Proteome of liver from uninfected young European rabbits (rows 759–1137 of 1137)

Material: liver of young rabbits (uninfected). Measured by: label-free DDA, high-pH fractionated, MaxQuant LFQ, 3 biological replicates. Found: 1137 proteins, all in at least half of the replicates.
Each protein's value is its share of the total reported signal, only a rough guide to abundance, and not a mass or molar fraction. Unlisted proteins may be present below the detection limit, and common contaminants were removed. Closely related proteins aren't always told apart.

| rank | id | description | share (ppm) |
| --- | --- | --- | --- |
| 759 | ATP6V1B2 | Vacuolar proton pump subunit B | 28 |
| 760 | TXNL1 | Thioredoxin like 1 | 27 |
| 761 | RAB7A | Ras-related protein Rab-7a | 27 |
| 762 | GPT2 | Glutamic--pyruvic transaminase 2 | 27 |
| 763 | FGB | Fibrinogen beta chain | 27 |
| 764 | XRCC6 | ATP-dependent DNA helicase 2 subunit 1 | 26 |
| 765 | NARS1 | Asparaginyl-tRNA synthetase 1 | 26 |
| 766 | ATP6V1A | H(+)-transporting two-sector ATPase | 26 |
| 767 | ECHDC1 | Ethylmalonyl-CoA decarboxylase 1 | 26 |
| 768 | SERPINF1 | Serpin family F member 1 | 26 |
| 769 | PARK7 | Maillard deglycase | 26 |
| 770 | TXN | Thioredoxin | 26 |
| 771 | DDX18 | RNA helicase | 26 |
| 772 | ATP1A1 | Sodium/potassium-transporting ATPase subunit alpha-1 | 26 |
| 773 | FBLN1 | Fibulin 1 | 26 |
| 774 | A0A5F9DH17 | Septin-type G domain-containing protein | 26 |
| 775 | TOMM70 | Translocase of outer mitochondrial membrane 70 | 26 |
| 776 | PYROXD2 | Pyridine nucleotide-disulphide oxidoreductase domain 2 | 25 |
| 777 | DDX23 | RNA helicase | 25 |
| 778 | G1TQF7 | TPR_REGION domain-containing protein | 25 |
| 779 | SARS1 | Serine--tRNA ligase, cytoplasmic | 25 |
| 780 | EZR | Ezrin | 25 |
| 781 | EIF3H | Eukaryotic translation initiation factor 3 subunit H | 25 |
| 782 | RCC2 | Regulator of chromosome condensation 2 | 25 |
| 783 | MYH9 | Myosin heavy chain 9 | 25 |
| 784 | A1CF | APOBEC1 complementation factor | 25 |
| 785 | BCKDHA | 2-oxoisovalerate dehydrogenase subunit alpha | 25 |
| 786 | KLKB1 | Kallikrein B1 | 25 |
| 787 | G1T974 | Glyco_hydro_63N domain-containing protein | 25 |
| 788 | GDI1 | Rab GDP dissociation inhibitor | 25 |
| 789 | EIF3B | Eukaryotic translation initiation factor 3 subunit B | 25 |
| 790 | TPP2 | Tripeptidyl-peptidase 2 | 24 |
| 791 | C8G | Complement component C8 gamma chain | 24 |
| 792 | ANXA3 | Annexin | 24 |
| 793 | C8B | Complement component C8 beta chain | 24 |
| 794 | G1SPB6 | Acyl-CoA synthetase long chain family member 1 | 24 |
| 795 | HSD17B12 | Hydroxysteroid 17-beta dehydrogenase 12 | 24 |
| 796 | GBA | Glucosylceramidase | 24 |
| 797 | MECP2 | Methyl-CpG-binding protein 2 | 24 |
| 798 | G1TK32 | PFK domain-containing protein | 23 |
| 799 | CSE1L | Chromosome segregation 1-like protein | 23 |
| 800 | G1SQG6 | SERPIN domain-containing protein | 23 |
| 801 | PDS5B | PDS5 cohesin associated factor B | 23 |
| 802 | THRAP3 | Thyroid hormone receptor associated protein 3 | 23 |
| 803 | A0A5F9DDV3 | Malignant T-cell-amplified sequence | 23 |
| 804 | A0A5F9DTZ2 | PWI domain-containing protein | 23 |
| 805 | SERPIND1 | Heparin cofactor 2 | 23 |
| 806 | A0A5F9C4W7 | SERPIN domain-containing protein | 23 |
| 807 | CYCS | Cytochrome c | 22 |
| 808 | EPRS1 | Prolyl-tRNA synthetase | 22 |
| 809 | CANX | Calnexin | 22 |
| 810 | RAB5B | RAB5B, member RAS oncogene family | 22 |
| 811 | INMT | Indolethylamine N-methyltransferase | 22 |
| 812 | G1T524 | ADP/ATP translocase | 22 |
| 813 | MAN2A1 | Alpha-mannosidase | 22 |
| 814 | USP39 | Ubiquitin specific peptidase 39 | 22 |
| 815 | POLDIP3 | DNA polymerase delta interacting protein 3 | 22 |
| 816 | PSMA4 | Proteasome subunit alpha type | 22 |
| 817 | BASP1 | Brain abundant membrane attached signal protein 1 | 22 |
| 818 | LCP1 | Lymphocyte cytosolic protein 1 | 22 |
| 819 | ERP29 | Endoplasmic reticulum resident protein 29 | 22 |
| 820 | DHTKD1 | Dehydrogenase E1 and transketolase domain containing 1 | 21 |
| 821 | API5 | Apoptosis inhibitor 5 | 21 |
| 822 | A0A5F9CNX5 | P-type domain-containing protein | 21 |
| 823 | SNRNP70 | U1 small nuclear ribonucleoprotein 70 kDa | 21 |
| 824 | A0A5F9CB11 | UBC core domain-containing protein | 21 |
| 825 | CROT | Carnitine O-octanoyltransferase | 21 |
| 826 | SEPSECS | O-phosphoseryl-tRNA(Sec) selenium transferase | 21 |
| 827 | ACP6 | Acid phosphatase 6, lysophosphatidic | 21 |
| 828 | RAB2A | Ras-related protein Rab-2A | 21 |
| 829 | SEC63 | SEC63 homolog, protein translocation regulator | 20 |
| 830 | NME1 | Nucleoside diphosphate kinase | 20 |
| 831 | G1TQB6 | Interferon-induced transmembrane protein 3 | 20 |
| 832 | ERO1A | Endoplasmic reticulum oxidoreductase 1 alpha | 20 |
| 833 | TUBB4A | Tubulin beta chain | 20 |
| 834 | FAM120A | Family with sequence similarity 120A | 20 |
| 835 | ME2 | Malic enzyme | 20 |
| 836 | EIF2A | Eukaryotic translation initiation factor 2A | 20 |
| 837 | UQCRC1 | Ubiquinol-cytochrome c reductase core protein 1 | 20 |
| 838 | A0A5F9C255 | Adenylosuccinate synthetase | 20 |
| 839 | CYP4A5 | Cytochrome P450 4A5 | 20 |
| 840 | EIF3A | Eukaryotic translation initiation factor 3 subunit A | 20 |
| 841 | PSPC1 | Paraspeckle component 1 | 20 |
| 842 | G1TEG8 | BRO1 domain-containing protein | 19 |
| 843 | G1SYQ5 | Coatomer subunit delta | 19 |
| 844 | A0A5F9DIR0 | High mobility group nucleosome binding domain 5 | 19 |
| 845 | MCCC2 | Methylcrotonoyl-CoA carboxylase 2 | 19 |
| 846 | PFAS | Formylglycinamide ribonucleotide amidotransferase | 18 |
| 847 | PRDX4 | Peroxiredoxin 4 | 18 |
| 848 | BPHL | Biphenyl hydrolase like | 18 |
| 849 | FAM98A | Family with sequence similarity 98 member A | 18 |
| 850 | EIF3L | Eukaryotic translation initiation factor 3 subunit L | 18 |
| 851 | ERAP1 | Aminopeptidase | 18 |
| 852 | STAT3 | Signal transducer and activator of transcription | 18 |
| 853 | ITIH4 | Uncharacterized protein | 18 |
| 854 | PRPF38A | Pre-mRNA-splicing factor 38A | 18 |
| 855 | C6 | Complement component C6 | 18 |
| 856 | CYB5R1 | NADH-cytochrome b5 reductase | 18 |
| 857 | U3KM06 | UDP-glucuronosyltransferase | 17 |
| 858 | MVP | Major vault protein | 17 |
| 859 | PITPNA | Phosphatidylinositol transfer protein alpha isoform | 17 |
| 860 | G1TMZ2 | Ribosomal_S7 domain-containing protein | 17 |
| 861 | MLEC | Malectin | 17 |
| 862 | TRMT10C | Mitochondrial ribonuclease P protein 1 | 17 |
| 863 | ACTN4 | Actinin alpha 4 | 17 |
| 864 | APOOL | MICOS complex subunit | 17 |
| 865 | G1U799 | Glutathione transferase | 17 |
| 866 | DHODH | Dihydroorotate dehydrogenase (quinone), mitochondrial | 17 |
| 867 | HEBP1 | Heme binding protein 1 | 17 |
| 868 | HNRNPAB | Heterogeneous nuclear ribonucleoprotein A/B | 17 |
| 869 | EIF3C | Eukaryotic translation initiation factor 3 subunit C | 17 |
| 870 | RPF1 | Brix domain-containing protein | 17 |
| 871 | GMPPA | GDP-mannose pyrophosphorylase A | 17 |
| 872 | PGM3 | Phosphoacetylglucosamine mutase | 17 |
| 873 | A0A5F9DVN5 | NADP-retinol dehydrogenase | 17 |
| 874 | G1T2C4 | Transgelin | 16 |
| 875 | G1TS93 | Protein phosphatase 1 regulatory subunit 22 | 16 |
| 876 | ADARB1 | Adenosine deaminase RNA specific B1 | 16 |
| 877 | MECR | Mitochondrial trans-2-enoyl-CoA reductase | 16 |
| 878 | ABCE1 | ATP-binding cassette sub-family E member 1 | 16 |
| 879 | ILVBL | 2-hydroxyacyl-CoA lyase 2 | 16 |
| 880 | PHB2 | Prohibitin | 16 |
| 881 | GSK3A | [Tau protein] kinase | 16 |
| 882 | LMOD1 | Leiomodin 1 | 16 |
| 883 | ETF1 | Eukaryotic peptide chain release factor subunit 1 | 16 |
| 884 | G1T5D3 | Nicotinamide phosphoribosyltransferase | 16 |
| 885 | CTNNA1 | Catenin alpha-1 | 16 |
| 886 | G1T3I0 | m7GpppX diphosphatase | 16 |
| 887 | CYP4A6 | Cytochrome P450 4A6 | 16 |
| 888 | DKC1 | Dyskerin pseudouridine synthase 1 | 16 |
| 889 | L3HYPDH | Trans-3-hydroxy-L-proline dehydratase | 15 |
| 890 | G1SYK4 | Complement C3 | 15 |
| 891 | ATL3 | Atlastin GTPase 3 | 15 |
| 892 | LGALS3BP | Galectin-3-binding protein | 15 |
| 893 | PNN | Pinin | 15 |
| 894 | G1TB64 | MCD domain-containing protein | 15 |
| 895 | LONP2 | Lon protease homolog 2, peroxisomal | 15 |
| 896 | CPOX | Coproporphyrinogen oxidase | 15 |
| 897 | GFM1 | Elongation factor G, mitochondrial | 14 |
| 898 | CHMP2A | Charged multivesicular body protein 2A | 14 |
| 899 | WBP11 | WW domain binding protein 11 | 14 |
| 900 | HSPB1 | Heat shock 27 kDa protein | 14 |
| 901 | LRPPRC | Leucine rich pentatricopeptide repeat containing | 14 |
| 902 | DDX46 | RNA helicase | 14 |
| 903 | ARPC1B | Actin related protein 2/3 complex subunit 1B | 14 |
| 904 | PLOD1 | Procollagen-lysine 5-dioxygenase | 14 |
| 905 | LPCAT3 | Lysophosphatidylcholine acyltransferase 3 | 14 |
| 906 | NAA50 | N(alpha)-acetyltransferase 50, NatE catalytic subunit | 14 |
| 907 | VDAC1 | Non-selective voltage-gated ion channel VDAC1 | 14 |
| 908 | ABHD11 | Abhydrolase domain containing 11 | 14 |
| 909 | G1SPF5 | phosphoglycerate mutase (2,3-diphosphoglycerate-dependent) | 14 |
| 910 | PPP2R5A | Serine/threonine-protein phosphatase 2A 56 kDa regulatory subunit | 14 |
| 911 | PLS1 | Plastin 1 | 14 |
| 912 | RBM42 | RNA binding motif protein 42 | 14 |
| 913 | RBKS | Ribokinase | 13 |
| 914 | AARS | Alanine--tRNA ligase | 13 |
| 915 | VPS35 | Vacuolar protein sorting-associated protein 35 | 13 |
| 916 | F12 | Coagulation factor XII | 13 |
| 917 | AEBP1 | AE binding protein 1 | 13 |
| 918 | G1SGL3 | RRM domain-containing protein | 13 |
| 919 | A0A5F9CPX4 | MARVEL domain-containing protein | 13 |
| 920 | LOC100351599 | unspecific monooxygenase | 13 |
| 921 | ANXA5 | Annexin | 13 |
| 922 | POSTN | Periostin | 13 |
| 923 | OXNAD1 | Oxidoreductase NAD binding domain containing 1 | 13 |
| 924 | GLRX3 | Glutaredoxin 3 | 13 |
| 925 | STT3A | Dolichyl-diphosphooligosaccharide--protein glycotransferase | 13 |
| 926 | G1SW32 | RNA helicase | 12 |
| 927 | PSMB4 | Proteasome subunit beta | 12 |
| 928 | G1TLW0 | N-acetylglucosamine-6-phosphate deacetylase | 12 |
| 929 | STIP1 | Stress induced phosphoprotein 1 | 12 |
| 930 | SARS2 | Seryl-tRNA synthetase | 12 |
| 931 | TUBB3 | Tubulin beta chain | 12 |
| 932 | PCYOX1L | Prenylcysteine oxidase 1 like | 12 |
| 933 | G1TGI3 | Sulfotransferase | 12 |
| 934 | SLC25A10 | Solute carrier family 25 member 10 | 12 |
| 935 | RARS1 | Arginine--tRNA ligase, cytoplasmic | 12 |
| 936 | CPPED1 | Calcineurin-like phosphoesterase domain-containing protein 1 | 12 |
| 937 | PPA1 | Inorganic diphosphatase | 12 |
| 938 | RRM1 | Ribonucleoside-diphosphate reductase | 12 |
| 939 | ETNPPL | Ethanolamine-phosphate phospho-lyase | 12 |
| 940 | G1SN67 | SERPIN domain-containing protein | 12 |
| 941 | STEAP4 | STEAP4 metalloreductase | 12 |
| 942 | G1SCY4 | F-actin-capping protein subunit alpha | 12 |
| 943 | OSBP | Oxysterol-binding protein 1 | 12 |
| 944 | SLC25A3 | Solute carrier family 25 member 3 | 12 |
| 945 | CUL3 | Cullin 3 | 12 |
| 946 | SSRP1 | FACT complex subunit SSRP1 | 12 |
| 947 | USO1 | USO1 vesicle transport factor | 12 |
| 948 | TFRC | Transferrin receptor protein 1 | 12 |
| 949 | EEFSEC | Eukaryotic elongation factor, selenocysteine-tRNA specific | 12 |
| 950 | IQGAP1 | IQ motif containing GTPase activating protein 1 | 11 |
| 951 | PNPO | Pyridoxal 5-phosphate synthase | 11 |
| 952 | GTPBP1 | GTP-binding protein 1 | 11 |
| 953 | CPNE3 | Copine 3 | 11 |
| 954 | LACTB2 | Beta-lactamase-like protein 2 | 11 |
| 955 | ARL6IP5 | PRA1 family protein | 11 |
| 956 | UBA2 | Ubiquitin like modifier activating enzyme 2 | 11 |
| 957 | MARS1 | Methionine--tRNA ligase, cytoplasmic | 11 |
| 958 | EIF2S1 | Eukaryotic translation initiation factor 2 subunit 1 | 11 |
| 959 | DDX42 | RNA helicase | 11 |
| 960 | LOC100342119 | Solute carrier organic anion transporter family member | 11 |
| 961 | PEMT | Phosphatidylethanolamine N-methyltransferase | 11 |
| 962 | C11orf54 | Chromosome 11 open reading frame 54 | 11 |
| 963 | G1U5L6 | Uncharacterized protein | 11 |
| 964 | YWHAB | Tyrosine 3-monooxygenase/tryptophan 5-monooxygenase activation protein beta | 11 |
| 965 | SART3 | Spliceosome associated factor 3, U4/U6 recycling protein | 10 |
| 966 | MRPL10 | Mitochondrial ribosomal protein L10 | 10 |
| 967 | OGDHL | Oxoglutarate dehydrogenase like | 10 |
| 968 | GNAS | GNAS complex locus | 10 |
| 969 | ALDH1L2 | 10-formyltetrahydrofolate dehydrogenase | 10 |
| 970 | U3KMY5 | Complex I-B15 | 10 |
| 971 | ACTN1 | Actinin alpha 1 | 10 |
| 972 | CISD1 | CDGSH iron sulfur domain 1 | 10 |
| 973 | ACAD9 | Acyl-CoA dehydrogenase family member 9 | 9.9 |
| 974 | C1orf43 | Chromosome 1 open reading frame 43 | 9.9 |
| 975 | F5 | Coagulation factor V | 9.9 |
| 976 | IPO7 | Importin 7 | 9.8 |
| 977 | MMAB | Corrinoid adenosyltransferase | 9.8 |
| 978 | TSR1 | TSR1 ribosome maturation factor | 9.7 |
| 979 | A0A5F9CQA7 | Carnitine O-palmitoyltransferase | 9.7 |
| 980 | USP5 | Ubiquitin carboxyl-terminal hydrolase | 9.6 |
| 981 | GPLD1 | Glycosyl-phosphatidylinositol-specific phospholipase D | 9.6 |
| 982 | CLYBL | Citrate lyase beta like | 9.6 |
| 983 | VWA8 | von Willebrand factor A domain containing 8 | 9.4 |
| 984 | NUCKS1 | Nuclear casein kinase and cyclin dependent kinase substrate 1 | 9.4 |
| 985 | DRG1 | Developmentally regulated GTP binding protein 1 | 9.3 |
| 986 | ANPEP | Aminopeptidase N | 9.3 |
| 987 | GNL3 | Guanine nucleotide-binding protein-like 3 | 9.2 |
| 988 | UFM1 | Ubiquitin-fold modifier 1 | 9.2 |
| 989 | CALD1 | Uncharacterized protein | 9.1 |
| 990 | STAT1 | Signal transducer and activator of transcription | 9 |
| 991 | SERPINB9 | Serpin family B member 9 | 8.9 |
| 992 | ENTPD8 | Ectonucleoside triphosphate diphosphohydrolase 8 | 8.9 |
| 993 | G1TZR3 | FoP_duplication domain-containing protein | 8.9 |
| 994 | G1SLK2 | AAA domain-containing protein | 8.8 |
| 995 | ITIH3 | Inter-alpha-trypsin inhibitor heavy chain H3 | 8.8 |
| 996 | NUDT21 | Cleavage and polyadenylation specificity factor subunit 5 | 8.8 |
| 997 | STAU1 | Staufen double-stranded RNA binding protein 1 | 8.7 |
| 998 | DERA | 2-deoxy-D-ribose 5-phosphate aldolase | 8.6 |
| 999 | ANK1 | Ankyrin 1 | 8.3 |
| 1000 | MRPS5 | Mitochondrial ribosomal protein S5 | 8.3 |
| 1001 | COPS7A | COP9 signalosome subunit 7A | 8.2 |
| 1002 | CSTB | Cystatin B | 8.2 |
| 1003 | CYP51A1 | Cytochrome P450 family 51 subfamily A member 1 | 8.1 |
| 1004 | UMPS | OMPdecase | 8.1 |
| 1005 | RTN4IP1 | Reticulon 4 interacting protein 1 | 8.1 |
| 1006 | CLIC4 | Chloride intracellular channel protein | 8 |
| 1007 | TXNDC5 | Thioredoxin domain containing 5 | 7.9 |
| 1008 | ZNF326 | Zinc finger protein 326 | 7.9 |
| 1009 | SREK1 | Splicing regulatory glutamic acid and lysine rich protein 1 | 7.9 |
| 1010 | PREB | Prolactin regulatory element binding | 7.8 |
| 1011 | SNRPE | Small nuclear ribonucleoprotein E | 7.5 |
| 1012 | LANCL1 | LanC like 1 | 7.5 |
| 1013 | PTBP2 | Polypyrimidine tract binding protein 2 | 7.4 |
| 1014 | TUBA4A | Tubulin alpha chain | 7.4 |
| 1015 | POGLUT1 | Protein O-glucosyltransferase 1 | 7.3 |
| 1016 | ST6GAL1 | ST6 beta-galactoside alpha-2,6-sialyltransferase 1 | 7.3 |
| 1017 | NHERF2 | Na(+)/H(+) exchange regulatory cofactor NHE-RF2 | 7.3 |
| 1018 | G1TVG8 | Progesterone receptor membrane component 2 | 7.2 |
| 1019 | RRP12 | Ribosomal RNA processing 12 homolog | 7.1 |
| 1020 | FOXRED1 | FAD dependent oxidoreductase domain containing 1 | 7.1 |
| 1021 | SNRNP200 | Small nuclear ribonucleoprotein U5 subunit 200 | 7 |
| 1022 | GLB1L | Galactosidase beta 1 like | 7 |
| 1023 | PRPF31 | Pre-mRNA-processing factor 31 | 6.9 |
| 1024 | PTGR2 | 15-oxoprostaglandin 13-reductase | 6.9 |
| 1025 | PLEKHM2 | Pleckstrin homology and RUN domain containing M2 | 6.8 |
| 1026 | G1SEN8 | Sacchrp_dh_NADP domain-containing protein | 6.8 |
| 1027 | NAAA | N-acylethanolamine-hydrolyzing acid amidase | 6.7 |
| 1028 | STAB2 | Stabilin 2 | 6.7 |
| 1029 | ELAVL1 | ELAV-like protein | 6.7 |
| 1030 | GMPS | GMP synthase (glutamine-hydrolyzing) | 6.6 |
| 1031 | FTSJ3 | pre-rRNA processing protein FTSJ3 | 6.6 |
| 1032 | PSMA8 | Proteasome endopeptidase complex | 6.5 |
| 1033 | HYI | Putative hydroxypyruvate isomerase | 6.5 |
| 1034 | EOGT | EGF domain specific O-linked N-acetylglucosamine transferase | 6.5 |
| 1035 | A0A5F9DBZ6 | RNA-binding protein EWS | 6.4 |
| 1036 | ASAH1 | N-acylsphingosine amidohydrolase 1 | 6.4 |
| 1037 | MMAA | Methylmalonic aciduria type A homolog, mitochondrial | 6.4 |
| 1038 | SLC25A20 | Solute carrier family 25 member 20 | 6.3 |
| 1039 | CUTC | Copper homeostasis protein cutC homolog | 6.3 |
| 1040 | MCM2 | DNA replication licensing factor MCM2 | 6.3 |
| 1041 | ARHGDIB | Rho GDP dissociation inhibitor beta | 6.3 |
| 1042 | EIF4G1 | Eukaryotic translation initiation factor 4 gamma 1 | 6.3 |
| 1043 | PSMD5 | 26S proteasome non-ATPase regulatory subunit 5 | 6.2 |
| 1044 | SCARB1 | Scavenger receptor class B member 1 | 6.2 |
| 1045 | MCCC1 | Methylcrotonoyl-CoA carboxylase 1 | 6.2 |
| 1046 | MRPL1 | Mitochondrial ribosomal protein L1 | 6.2 |
| 1047 | MPO | Myeloperoxidase | 6.1 |
| 1048 | PRPF8 | Pre-mRNA processing factor 8 | 6.1 |
| 1049 | CCNK | Cyclin K | 5.9 |
| 1050 | NAGA | Alpha-galactosidase | 5.9 |
| 1051 | AP3B1 | AP-3 complex subunit beta | 5.9 |
| 1052 | STAB1 | Stabilin 1 | 5.9 |
| 1053 | ACSF2 | Acyl-CoA synthetase family member 2 | 5.6 |
| 1054 | RBM25 | RNA binding motif protein 25 | 5.6 |
| 1055 | FKBP1A | Peptidyl-prolyl cis-trans isomerase FKBP1A | 5.5 |
| 1056 | HERC4 | HECT and RLD domain containing E3 ubiquitin protein ligase 4 | 5.5 |
| 1057 | G1TKL2 | EF-hand domain-containing protein | 5.5 |
| 1058 | MPDU1 | Mannose-P-dolichol utilization defect 1 | 5.5 |
| 1059 | EEF1D | Elongation factor 1-delta | 5.5 |
| 1060 | BBOX1 | Gamma-butyrobetaine hydroxylase | 5.4 |
| 1061 | G1TVG7 | SF3b1 domain-containing protein | 5.4 |
| 1062 | LARP7 | La ribonucleoprotein domain family member 7 | 5.4 |
| 1063 | EFL1 | Elongation factor like GTPase 1 | 5.3 |
| 1064 | NDUFV2 | NADH dehydrogenase [ubiquinone] flavoprotein 2, mitochondrial | 5.3 |
| 1065 | MRPL15 | 39S ribosomal protein L15, mitochondrial | 5.3 |
| 1066 | FN3K | Protein-ribulosamine 3-kinase | 5.3 |
| 1067 | PSIP1 | PC4 and SFRS1 interacting protein 1 | 5.2 |
| 1068 | LGALS1 | Galectin | 5.2 |
| 1069 | NRDC | Nardilysin convertase | 5.1 |
| 1070 | LOC100344518 | MFS domain-containing protein | 5.1 |
| 1071 | EIF2B4 | Translation initiation factor eIF2B subunit delta | 4.8 |
| 1072 | A0A5F9C7E2 | Microtubule-associated protein | 4.7 |
| 1073 | SEC22B | SEC22 homolog B, vesicle trafficking protein (gene/pseudogene) | 4.6 |
| 1074 | L2HGDH | L-2-hydroxyglutarate dehydrogenase | 4.6 |
| 1075 | NHLRC2 | NHL repeat containing 2 | 4.6 |
| 1076 | CKB | Creatine kinase B-type | 4.6 |
| 1077 | CSNK2A2 | Casein kinase 2 alpha 2 | 4.5 |
| 1078 | EHD3 | EH domain containing 3 | 4.5 |
| 1079 | SERPINF2 | SERPIN domain-containing protein | 4.5 |
| 1080 | PPID | Peptidylprolyl isomerase D | 4.5 |
| 1081 | PPP2R1A | Protein phosphatase 2 scaffold subunit Aalpha | 4.4 |
| 1082 | KMO | Kynurenine 3-monooxygenase | 4.4 |
| 1083 | CLPP | ATP-dependent Clp protease proteolytic subunit | 4.4 |
| 1084 | CASP7 | Caspase 7 | 4.4 |
| 1085 | EFTUD2 | 116 kDa U5 small nuclear ribonucleoprotein component | 4.4 |
| 1086 | IARS2 | Isoleucyl-tRNA synthetase | 4.3 |
| 1087 | G1SZJ4 | WD_REPEATS_REGION domain-containing protein | 4.3 |
| 1088 | NAE1 | NEDD8-activating enzyme E1 regulatory subunit | 4.1 |
| 1089 | G1TRC0 | Uncharacterized protein | 4.1 |
| 1090 | SELENOI | Uncharacterized protein | 4.1 |
| 1091 | SMARCA5 | SWI/SNF related, matrix associated, actin dependent regulator of chromatin, subfamily a, member 5 | 4 |
| 1092 | NSFL1C | NSFL1 cofactor p47 | 4 |
| 1093 | GDA | Guanine deaminase | 4 |
| 1094 | TWF1 | Twinfilin actin binding protein 1 | 4 |
| 1095 | ABCB11 | Bile salt export pump | 3.9 |
| 1096 | G1SSA8 | Tenascin XB | 3.9 |
| 1097 | A0A5F9D6A8 | RAB18, member RAS oncogene family | 3.8 |
| 1098 | GSK3B | Glycogen synthase kinase-3 beta | 3.8 |
| 1099 | SCAMP3 | Secretory carrier-associated membrane protein | 3.7 |
| 1100 | CSNK1D | Casein kinase I isoform delta | 3.7 |
| 1101 | STRAP | Serine/threonine kinase receptor associated protein | 3.7 |
| 1102 | NLN | Neurolysin, mitochondrial | 3.7 |
| 1103 | G1SCW7 | ATP-binding cassette sub-family F member 2 | 3.6 |
| 1104 | PPP6C | Serine/threonine-protein phosphatase | 3.6 |
| 1105 | A0A5F9D7P9 | Structural maintenance of chromosomes protein 1A | 3.5 |
| 1106 | PMM2 | Phosphomannomutase | 3.4 |
| 1107 | G1SL97 | PUM-HD domain-containing protein | 3.4 |
| 1108 | CDC5L | Cell division cycle 5 like | 3.4 |
| 1109 | LRRC58 | Leucine rich repeat containing 58 | 3.3 |
| 1110 | SAE1 | SUMO1 activating enzyme subunit 1 | 3.3 |
| 1111 | AHCYL2 | Adenosylhomocysteinase like 2 | 3.3 |
| 1112 | DCTN4 | Dynactin subunit 4 | 3.2 |
| 1113 | PLRG1 | Pleiotropic regulator 1 | 3.1 |
| 1114 | DNM2 | Dynamin GTPase | 3.1 |
| 1115 | A0A5F9DUE9 | SpaA domain-containing protein | 3 |
| 1116 | DUSP23 | Dual specificity phosphatase 23 | 2.8 |
| 1117 | SMC3 | Structural maintenance of chromosomes protein | 2.8 |
| 1118 | SLCO2B1 | Solute carrier organic anion transporter family member | 2.7 |
| 1119 | EIF5A | Eukaryotic translation initiation factor 5A-1 | 2.6 |
| 1120 | OXSM | 3-oxoacyl-[acyl-carrier-protein] synthase, mitochondrial | 2.5 |
| 1121 | PM20D1 | Peptidase M20 domain containing 1 | 2.5 |
| 1122 | A0A5F9CJZ7 | F-actin-capping protein subunit beta | 2.4 |
| 1123 | EIF4H | Eukaryotic translation initiation factor 4H | 2.4 |
| 1124 | NR3C1 | Glucocorticoid receptor | 2 |
| 1125 | EPB41L2 | Erythrocyte membrane protein band 4.1 like 2 | 1.9 |
| 1126 | P01847 | Ig lambda chain C region | 1.9 |
| 1127 | CTSS | Cathepsin S | 1.8 |
| 1128 | SETD3 | Protein-histidine N-methyltransferase | 1.8 |
| 1129 | RAD21 | RAD21 cohesin complex component | 1.8 |
| 1130 | PODN | Podocan | 1.8 |
| 1131 | SNX1 | Sorting nexin-1 | 1.7 |
| 1132 | ADD1 | Adducin 1 | 1.7 |
| 1133 | A0A5F9CFW9 | Asp-B-Hydro_N domain-containing protein | 1.6 |
| 1134 | DHX16 | RNA helicase | 1.6 |
| 1135 | A0A5F9C1B6 | Heteroous nuclear ribonucleoprotein F | 1.2 |
| 1136 | GLRX5 | Glutaredoxin 5 | 1.1 |
| 1137 | NGLY1 | N-glycanase 1 | 0.41 |